DHRS11 Dehydrogenase/reductase SDR family member 11, Homo sapiens (entries 1 to 176 of 353)

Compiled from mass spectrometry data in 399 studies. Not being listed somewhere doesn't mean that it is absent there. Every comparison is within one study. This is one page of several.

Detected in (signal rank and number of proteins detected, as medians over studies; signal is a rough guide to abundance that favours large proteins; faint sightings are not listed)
jejunal mucosa: rank 52 of 6400 (1 study)
jejunal enterocytes: rank 64 of 6200 (1 study)
iPSC-derived midbrain progenitor cells: rank 450 of 6700 (1 study)
feces: rank 140 of 610 (1 study)
jejunum: rank 84 of 160 (1 study)
femoral artery: rank 440 of 3600 (1 study)
intestinal organoid monolayers (Homo sapiens with microbial community): rank 670 of 6300 (1 study)
terminal ileum: rank 360 of 1500 (1 study)
ileum: rank 570 of 3500 (1 study)
choroid plexus organoids: rank 890 of 6300 (1 study)
colon goblet cells: rank 990 of 6800 (1 study)
2-cell embryo: rank 960 of 6100 (1 study)
germinal vesicle oocytes: rank 980 of 6000 (1 study)
jejunal enteroids: rank 1100 of 6700 (1 study)
small intestine epithelium: rank 400 of 890 (1 study)
intestine: rank 690 of 2400 (2 studies, 660 to 720)
ileal surface epithelium: rank 480 of 1100 (1 study)
mature monocyte-derived dendritic cells (Homo sapiens with human herpesvirus 1): rank 920 of 3800 (1 study)
H460 cells: rank 1300 of 6500 (1 study)
SW1463 cells: rank 1500 of 8600 (1 study)
duodenum: rank 600 of 1300 (2 studies, 530 to 660)
mature monocyte-derived dendritic cells: rank 1000 of 3800 (1 study)
blood: rank 1000 of 3400 (1 study)
red blood cells: rank 500 of 840 (3 studies, 480 to 530)
monocyte-derived mature dendritic cells (Homo sapiens with Human alphaherpesvirus 1): rank 1100 of 3900 (1 study)
cardiac organoids: rank 1500 of 6600 (1 study)
sweat: rank 580 of 920 (2 studies, 570 to 590)
mature monocyte-derived dendritic cells (Homo sapiens with human herpesvirus 2): rank 1200 of 3800 (1 study)
sperm: rank 1100 of 3300 (8 studies, middle half 900 to 1700)
white matter: rank 1500 of 5200 (2 studies, 210 to 2700)
colon mucosa: rank 1200 of 3300 (3 studies, 1100 to 1300)
monocyte-derived mature dendritic cells: rank 1300 of 3900 (1 study)
monocyte-derived mature dendritic cells (Homo sapiens with Human alphaherpesvirus 2): rank 1300 of 3900 (1 study)
intestinal epithelial cell monolayers: rank 1600 of 5500 (1 study)
blastocyst: rank 1700 of 5800 (1 study)
adipocytes: rank 1400 of 3700 (2 studies)
stratum corneum: rank 1300 of 3500 (1 study)
skin organoid epidermis: rank 2000 of 7100 (1 study)
HT-29 cells: rank 2200 of 8000 (4 studies, 970 to 3100)
Caco-2 cells: rank 1700 of 4900 (6 studies, 350 to 4400)
semen: rank 1000 of 1800 (1 study)
organotypic epidermis: rank 2000 of 6700 (1 study)
oocytes: rank 1100 of 1900 (1 study)
C3A cells: rank 1500 of 3400 (1 study)
ascending colon: rank 1300 of 2300 (1 study)
Huh7 cells (Homo sapiens with Severe acute respiratory syndrome coronavirus 2): rank 1700 of 4200 (1 study)
subcutaneous adipose tissue: rank 1700 of 3900 (3 studies, 1100 to 1700)
proximal colon: rank 1100 of 1600 (1 study)
cervical squamous cell carcinoma cells: rank 2200 of 6300 (1 study)
NCI-H660 cells: rank 2700 of 9500 (1 study)
brain organoids (Homo sapiens with Oropouche virus): rank 2000 of 5200 (1 study)
renal proximal tubular epithelial cells (Homo sapiens with BK polyomavirus): rank 2200 of 6400 (1 study)
kidney tubulointerstitium: rank 2300 of 6800 (1 study)
kidney cortex: rank 2300 of 6200 (1 study)
iPSC-derived dopaminergic neurons: rank 2700 of 8800 (1 study)
anterior lens capsule: rank 2100 of 5500 (1 study)
right atrium: rank 2100 of 5200 (2 studies)
SW480 cells: rank 2600 of 7900 (5 studies, 2200 to 4000)
Caco-2 cells (Homo sapiens with Severe acute respiratory syndrome coronavirus 2): rank 2100 of 5100 (4 studies, 1600 to 4300)
tear fluid: rank 1700 of 3100 (3 studies, 1600 to 1800)
colon: rank 2000 of 4400 (6 studies, 1300 to 2600)
hepatic progenitor cells: rank 1700 of 3400 (1 study)
LS180 cells: rank 3100 of 11000 (1 study)
frontal cortex: rank 2200 of 5500 (2 studies, 2100 to 2300)
medulla oblongata: rank 1600 of 2900 (1 study)
left atrium: rank 2200 of 5300 (1 study)
renal proximal tubular epithelial cells: rank 2500 of 6400 (1 study)
kidney tubules: rank 2200 of 5000 (1 study)
cerebral organoids: rank 2700 of 7500 (3 studies, 2200 to 4200)
SW1990 cells: rank 2600 of 7000 (1 study)
pancreatic duct-like organoids: rank 2300 of 5200 (2 studies, 1600 to 2900)
hematopoietic stem cells: rank 1900 of 3500 (1 study)
skeletal muscle: rank 1900 of 3700 (4 studies, 1400 to 2800)
rectal cancer: rank 2000 of 4000 (1 study)
soleus muscle: rank 2300 of 4700 (2 studies, 2200 to 2400)
T47D cells: rank 2600 of 5900 (3 studies, 1800 to 4600)
enteroids: rank 2700 of 6300 (1 study)
colorectal tumor: rank 3100 of 8000 (2 studies, 2500 to 3600)
HLE-B3 cells: rank 2300 of 4600 (1 study)
K562 cells: rank 2700 of 6200 (19 studies, middle half 2200 to 3300)
pancreatic islets: rank 2400 of 4700 (1 study)
HepG2 cells: rank 3100 of 7700 (13 studies, middle half 2600 to 3900)
liver metastasis: rank 2900 of 7000 (1 study)
kidney: rank 2400 of 4500 (3 studies, 2300 to 2600)
Panc 10.05 cells: rank 2600 of 5500 (1 study)
interventricular septum: rank 2600 of 5400 (1 study)
brainstem: rank 2300 of 4000 (1 study)
heart left ventricle: rank 3000 of 6800 (2 studies, 2700 to 3300)
left ventricle: rank 2600 of 5000 (3 studies, 2000 to 3700)
LNCaP cells: rank 3500 of 8800 (1 study)
mobilized peripheral blood CD34+ cells: rank 3400 of 8300 (1 study)
DAOY cells: rank 3100 of 7000 (1 study)
bronchoalveolar lavage fluid: rank 2500 of 4600 (1 study)
BT-474 cells: rank 2900 of 6100 (3 studies, 1500 to 4800)
liver: rank 2800 of 5300 (7 studies, 2000 to 4200)
leukemic stem/progenitor cells: rank 3300 of 7800 (1 study)
colon organoids: rank 3300 of 7400 (1 study)
pancreas: rank 3000 of 6200 (3 studies, 2400 to 4200)
KM12SM cells: rank 3100 of 6700 (1 study)
DLD-1 cells: rank 3600 of 8900 (3 studies, 3500 to 4700)
hippocampus: rank 2500 of 4100 (1 study)
melanoma: rank 3300 of 7300 (3 studies, 3100 to 4900)
NCI-H2030 cells: rank 2900 of 5600 (2 studies, 2400 to 3400)
A375 cells: rank 3100 of 6300 (8 studies, middle half 2900 to 4200)
hepatocytes: rank 2500 of 4300 (2 studies)
U2OS cells: rank 3400 of 7500 (8 studies, middle half 3100 to 4100)
prefrontal cortex: rank 3600 of 8500 (1 study)
A375R cells: rank 3000 of 5600 (1 study)
RC-K8 cells: rank 3500 of 7800 (1 study)
Ramos cells: rank 3200 of 6700 (2 studies, 2200 to 4300)
heart: rank 2600 of 4200 (1 study)
transplanted colon organoids: rank 2700 of 4700 (1 study)
breast: rank 3400 of 7300 (1 study)
testis: rank 3100 of 5700 (1 study)
imBMEP-A cells: rank 2400 of 3500 (1 study)
right atrial appendage: rank 2600 of 3900 (1 study)
skin: rank 3000 of 5200 (3 studies, 330 to 3000)
ovarian tumor: rank 3900 of 8900 (1 study)
substantia nigra: rank 2900 of 5000 (2 studies, 2600 to 3300)
skull bone marrow: rank 2800 of 4300 (1 study)
RPMI-8226 cells: rank 3300 of 6200 (2 studies, 3200 to 3300)
LS1034 cells: rank 3700 of 7900 (1 study)
lung: rank 4100 of 9800 (2 studies, 3900 to 4400)
LM2 cells: rank 3600 of 7400 (1 study)
OV81.2 cells: rank 3600 of 7200 (1 study)
myocardium: rank 3300 of 6000 (1 study)
SK-MEL-28 cells: rank 4400 of 11000 (1 study)
MIA PaCa-2 cells: rank 3400 of 6500 (6 studies, 3200 to 3900)
cultured adipocytes: rank 3300 of 6000 (1 study)
prostate cancer organoids: rank 3600 of 7100 (1 study)
endometrium: rank 2700 of 4000 (1 study)
KM12C cells: rank 3600 of 6800 (1 study)
exocrine pancreas: rank 3300 of 5800 (2 studies, 2900 to 3700)
VL-17A cells: rank 3400 of 6100 (1 study)
umbilical vein endothelial cells: rank 3500 of 6500 (1 study)
MFM223 and MDA-MB-231 cells: rank 3600 of 6900 (1 study)
temporal artery: rank 2900 of 4200 (1 study)
MCF7 and T47D cells: rank 3800 of 7400 (1 study)
iPSC-derived cardiomyocytes: rank 4100 of 8600 (2 studies, 2300 to 5900)
skull: rank 3200 of 5100 (1 study)
colorectal adenoma: rank 3200 of 5200 (2 studies, 3200 to 3300)
MM.1S cells: rank 3700 of 7000 (3 studies, 3300 to 4400)
cerebral cortex: rank 3500 of 6200 (2 studies, 3100 to 3900)
SK-MEL-2 cells: rank 3600 of 6600 (1 study)
pancreatic stellate cells: rank 2900 of 4200 (1 study)
medulloblastoma: rank 4100 of 8200 (1 study)
vertebra: rank 3400 of 5700 (1 study)
MDA-MB-468 cells: rank 3700 of 6700 (3 studies, 2000 to 4400)
Calu-3 cells: rank 3900 of 7400 (2 studies, 2900 to 4900)
Kasumi-1 cells: rank 3000 of 4500 (1 study)
medulloblastoma tumor: rank 4100 of 8300 (1 study)
SW620 cells: rank 3900 of 7300 (2 studies, 3800 to 4000)
SK-OV-3 cells: rank 3200 of 4800 (1 study)
A2780 cells: rank 4000 of 7600 (2 studies, 3400 to 4600)
OVCAR-3 cells: rank 4300 of 8700 (2 studies)
thoracic aorta: rank 3800 of 6800 (1 study)
colon cancer cells: rank 3600 of 6100 (1 study)
urothelial cells (Homo sapiens with BK polyomavirus): rank 4000 of 7500 (1 study)
skin tumor: rank 3700 of 6500 (1 study)
urothelial cells: rank 4000 of 7500 (1 study)
U251 cells: rank 3800 of 6600 (2 studies, 3000 to 4500)
articular chondrocytes: rank 4000 of 7200 (1 study)
embryoid bodies: rank 4600 of 9500 (1 study)
MDA-MB-231 cells: rank 4000 of 7100 (6 studies, 3400 to 4600)
Jurkat cells: rank 4100 of 7500 (3 studies, 2600 to 5200)
BT-549 cells: rank 3300 of 4800 (1 study)
iPSC-derived neuronal cells: rank 4200 of 7600 (1 study)
HEK293T cells: rank 4100 of 7200 (16 studies, middle half 3400 to 4700)
QBI-293 cells: rank 4000 of 7000 (1 study)
Calu-3 cells (Homo sapiens with Severe acute respiratory syndrome coronavirus 2): rank 4100 of 7400 (3 studies, 2700 to 4600)
VCaP cells: rank 3800 of 6300 (2 studies, 3700 to 3900)
retinal pigment epithelium: rank 4100 of 7100 (1 study)
AsPC-1 cells: rank 3900 of 6700 (1 study)
KM12L4a cells: rank 3700 of 5600 (1 study)
iPS cells: rank 4100 of 7100 (2 studies, 2800 to 5400)
PC-3 cells: rank 4600 of 9000 (1 study)